PP28 domain-containing protein (PDAP1), Chlorocebus sabaeus

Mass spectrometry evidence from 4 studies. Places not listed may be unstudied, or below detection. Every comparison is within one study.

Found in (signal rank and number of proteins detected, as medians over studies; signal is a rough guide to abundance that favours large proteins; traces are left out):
COS-7 cells	#700 of 7900 (1 study)
Vero E6 cells	#780 of 5100 (2 studies, 550 to 1000)
Vero E6 cells (Chlorocebus sabaeus with Severe acute respiratory syndrome coronavirus 2)	#900 of 4400 (3 studies, 510 to 910)